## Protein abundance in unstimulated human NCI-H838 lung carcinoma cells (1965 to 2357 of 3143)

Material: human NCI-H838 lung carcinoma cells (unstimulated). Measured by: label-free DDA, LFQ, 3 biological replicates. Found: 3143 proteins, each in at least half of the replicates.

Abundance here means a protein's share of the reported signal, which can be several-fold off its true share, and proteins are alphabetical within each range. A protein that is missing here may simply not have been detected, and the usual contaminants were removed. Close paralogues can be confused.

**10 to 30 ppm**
Gene	Accession
ABI1	Q8IZP0
ACY1	Q03154
AFG2A	Q8NB90
AGRN	O00468
AHNAK2	Q8IVF2
ALDH16A1	Q8IZ83
ANKRD17	O75179
ANXA8L1/ANXA8	Q5VT79
AP1G2	O75843
AP1M2	Q9Y6Q5
AP3S1	Q92572
APPL1	Q9UKG1
ARFGEF1	Q9Y6D6
ARFGEF2	Q9Y6D5
ARFIP2	P53365
ARG2	P78540
ARHGEF18	Q6ZSZ5
ASCC3	Q8N3C0
ASF1A	Q9Y294
ASMTL	O95671
ATAD1	Q8NBU5
ATG7	O95352
ATL2	Q8NHH9
ATP2C1	P98194
ATP5ME	P56385
ATP5MG	O75964
ATP6V1E1	P36543
B3GAT3	O94766
BABAM1	Q9NWV8
BAIAP2L1	Q9UHR4
BDH2	Q9BUT1
CARM1	Q86X55
CCDC12	Q8WUD4
CCDC6	Q16204
CD58	P19256
CD63	P08962
CDC73	Q6P1J9
CDIPT	O14735
CDK11A/CDK11B	Q9UQ88
CDK2	P24941
CDK6	Q00534
CDK9	P50750
CEBPZ	Q03701
CFDP1	Q9UEE9
CHMP2A	O43633
CHTOP	Q9Y3Y2
CIAO1	O76071
CLPB	Q9H078
CLPTM1L	Q96KA5
CLTA	P09496
CLUH	O75153
CNPY2	Q9Y2B0
COPG2	Q9UBF2
COPS7A	Q9UBW8
COPS8	Q99627
COX15	Q7KZN9
CPSF2	Q9P2I0
CRIP2	P52943
CRNKL1	Q9BZJ0
CSTF2T	Q9H0L4
CTBP1	Q13363
CTR9	Q6PD62
CTSC	P53634
CUL5	Q93034
CYP4F11/CYP4F3/CYP4F2/…	Q9HBI6
CZIB	Q9NWV4
DAG1	Q14118
DCAF13	Q9NV06
DCTN4	Q9UJW0
DDX19B	Q9UMR2
DDX47	Q9H0S4
DDX50	Q9BQ39
DDX52	Q9Y2R4
DDX54	Q8TDD1
DERL1	Q9BUN8
DGKA	P23743
DHPS	P49366
DHRS4	Q9BTZ2
DHX29	Q7Z478
DLG1	Q12959
DNAJC2	Q99543
DNAJC3	Q13217
DNTTIP2	Q5QJE6
DPCD	Q9BVM2
DRG2	P55039
DUSP3	P51452
DVL2	O14641
ECE1	P42892
EDF1	O60869
EEF1E1	O43324
EIF1AD	Q8N9N8
EIF2B3	Q9NR50
EIF2B5	Q13144
EIF2D	P41214
ELMO2	Q96JJ3
EMC2	Q15006
EMC7	Q9NPA0
EPN1	Q9Y6I3
EPS15	P42566
EPS15L1	Q9UBC2
ERLEC1	Q96DZ1
ERLIN1	O75477
ETHE1	O95571
ETNK1	Q9HBU6
EXOC2	Q96KP1
EXOC4	Q96A65
EXOSC2	Q13868
EXOSC3	Q9NQT5
EXTL2	Q9UBQ6
FADS1	O60427
FAM3C	Q92520
FAM50A	Q14320
FIBP	O43427
FKBP15	Q5T1M5
FMR1	Q06787
FNDC3B	Q53EP0
FRYL	O94915
GABARAPL2	P60520
GALM	Q96C23
GBP1	P32455
GEMIN4	P57678
GFPT2	O94808
GHITM	Q9H3K2
GMFB	P60983
GNA11	P29992
GNA13	Q14344
GNPNAT1	Q96EK6
GPC1	P35052
GRWD1	Q9BQ67
GSK3B	P49841
GTF2B	Q00403
H1-10	Q92522
HBS1L	Q9Y450
HDHD5	Q9BXW7
HEATR3	Q7Z4Q2
HEXA	P06865
HLA-H	P01893
HMBS	P08397
HMGN4	O00479
HPCAL1/HPCA/NCALD	P37235
HSPBP1	Q9NZL4
HTRA1	Q92743
HYPK	Q9NX55
IFT25	Q9Y547
ILVBL	A1L0T0
INTS13	Q9NVM9
IRF3	Q14653
IRGQ	Q8WZA9
ISG15	P05161
ISOC2	Q96AB3
ITCH	Q96J02
IVD	P26440
JMJD6	Q6NYC1
KPNA6	O60684
KRI1	Q8N9T8
LARP4	Q71RC2
LEMD2	Q8NC56
LEO1	Q8WVC0
LGMN	Q99538
LMAN2L	Q9H0V9
LRWD1	Q9UFC0
LSG1	Q9H089
LSM12	Q3MHD2
LSM8	O95777
LUC7L	Q9NQ29
LYAR	Q9NX58
LYPD3	O95274
MACF1	Q9UPN3
MACROH2A2	Q9P0M6
MANF	P55145
MAP1LC3B/MAP1LC3B2/MAP1LC3A	Q9GZQ8
MAP1S	Q66K74
MAP2K3	P46734
MAP7	Q14244
MCAM	P43121
MCCC1	Q96RQ3
MCU	Q8NE86
MEPCE	Q7L2J0
MFAP1	P55081
MFF	Q9GZY8
MFGE8	Q08431
MFN1	Q8IWA4
MFN2	O95140
MLKL	Q8NB16
MOB1A/MOB1B	Q9H8S9
MORC2	Q9Y6X9
MPHOSPH10	O00566
MPI	P34949
MPZL1	O95297
MRPL12	P52815
MRPL16	Q9NX20
MRPL2	Q5T653
MRPL21	Q7Z2W9
MRPL45	Q9BRJ2
MRPL9	Q9BYD2
MRPS5	P82675
MRPS9	P82933
MSI2	Q96DH6
MT-ATP6	P00846
MTHFD2	P13995
MTHFS	P49914
MYO1E	Q12965
NADK2	Q4G0N4
NAGK	Q9UJ70
NDUFA8	P51970
NDUFS8	O00217
NECAP2	Q9NVZ3
NECTIN2	Q92692
NELFE	P18615
NEMF	O60524
NEXN	Q0ZGT2
NFKB1	P19838
NIFK	Q9BYG3
NIP7	Q9Y221
NKRF	O15226
NLE1	Q9NVX2
NOC3L	Q8WTT2
NOL9	Q5SY16
NOP16	Q9Y3C1
NPC1	O15118
NPEPL1	Q8NDH3
NTPCR	Q9BSD7
NUBP2	Q9Y5Y2
NUP35	Q8NFH5
NUP37	Q8NFH4
NUP43	Q8NFH3
NUP62	P37198
OGA	O60502
OSBPL11	Q9BXB4
OSBPL9	Q96SU4
OSGEP	Q9NPF4
OSTF1	Q92882
PCBD1	P61457
PDCL3	Q9H2J4
PDS5B	Q9NTI5
PEA15	Q15121
PGP	A6NDG6
PGRMC2	O15173
PHF5A	Q7RTV0
PIGS	Q96S52
PIGT	Q969N2
PITPNA	Q00169
PLAA	Q9Y263
PLBD1	Q6P4A8
PLCB3	Q01970
PLD3	Q8IV08
PLXNB2	O15031
PMVK	Q15126
POFUT2	Q9Y2G5
POGLUT1	Q8NBL1
POLR2C	P19387
POLR2E	P19388
PPAN	Q9NQ55
PPAT	Q06203
PPIH	O43447
PPIL1	Q9Y3C6
PPIL3	Q9H2H8
PPIL4	Q8WUA2
PPM1A	P35813
PPP1R10	Q96QC0
PPP1R13L	Q8WUF5
PPP1R7	Q15435
PPP1R8	Q12972
PPP2R5D	Q14738
PPP2R5E	Q16537
PPP3R1	P63098
PPP4R1	Q8TF05
PPP4R2	Q9NY27
PPT1	P50897
PREB	Q9HCU5
PRP4K	Q13523
PRPSAP1	Q14558
PRUNE1	Q86TP1
PSAP	P07602
PSMD9	O00233
PSME4	Q14997
PSMF1	Q92530
PTGR2	Q8N8N7
PTP4A1/PTP4A2	Q93096
PUM1	Q14671
PURB	Q96QR8
PUS7	Q96PZ0
QNG1	Q5T6V5
QTRT1	Q9BXR0
RAB18	Q9NP72
RAB9A	P51151
RABGAP1	Q9Y3P9
RABGGTA	Q92696
RABGGTB	P53611
RAD21	O60216
RANBP3	Q9H6Z4
RASA1	P20936
RBM26	Q5T8P6
RBM42	Q9BTD8
RBX1	P62877
RCOR1	Q9UKL0
RFC4	P35249
RFC5	P40937
RING1	Q06587
RMDN1	Q96DB5
RNF20	Q5VTR2
RNF213	Q63HN8
RNMT	O43148
RPA3	P35244
RPL26L1	Q9UNX3
RPS27L	Q71UM5
RPS6KA1	Q15418
RRP1	P56182
RRP9	O43818
RTF2	Q9BY42
RTTN	Q86VV8
SAFB2	Q14151
SCAMP1	O15126
SCPEP1	Q9HB40
SDF2	Q99470
SEC11A	P67812
SEC16A	O15027
SEC62	Q99442
SEC63	Q9UGP8
SH2D4A	Q9H788
SIPA1	Q96FS4
SLC25A12	O75746
SLC39A6	Q13433
SLC4A1AP	Q9BWU0
SMAD2	Q15796
SMARCA1	P28370
SMARCAD1	Q9H4L7
SNRPC	P09234
SNRPE	P62304
SNU13	P55769
SP100	P23497
SPARC	P09486
SPCS2	Q15005
SPCS3	P61009
SQSTM1	Q13501
SSH3	Q8TE77
STAG2	Q8N3U4
STAM2	O75886
STAMBP	O95630
STAT2	P52630
STK24	Q9Y6E0
STUB1	Q9UNE7
SUPT6H	Q7KZ85
SYNJ2BP	P57105
SYNPO	Q8N3V7
TARS2	Q9BW92
TATDN1	Q6P1N9
TAX1BP3	O14907
TBC1D15	Q8TC07
TBC1D5	Q92609
TCEA1	P23193
TFAM	Q00059
THOC2	Q8NI27
THOC6	Q86W42
THUMPD3	Q9BV44
TIMM23	O14925
TM9SF2	Q99805
TMEM214	Q6NUQ4
TMEM263	Q8WUH6
TMEM87A	Q8NBN3
TNPO2	O14787
TNPO3	Q9Y5L0
TOMM22	Q9NS69
TP53RK	Q96S44
TRA2A	Q13595
TRIM16/TRIM16L	O95361
TRIP11	Q15643
TRMT1	Q9NXH9
TRMT6	Q9UJA5
TSPYL1	Q9H0U9
TST	Q16762
TXLNA	P40222
TXNRD2	Q9NNW7
UBE2E2	Q96LR5
UBE4A	Q14139
UBFD1	O14562
UCK2	Q9BZX2
UPP1	Q16831
USP15	Q9Y4E8
USP39	Q53GS9
UTP4	Q969X6
VPS45	Q9NRW7
VPS4A	Q9UN37
VTA1	Q9NP79
WDR11	Q9BZH6
WDR37	Q9Y2I8
WDR75	Q8IWA0
WFS1	O76024
XAB2	Q9HCS7
YIF1A	O95070
YIPF3	Q9GZM5
YLPM1	P49750
ZPR1	O75312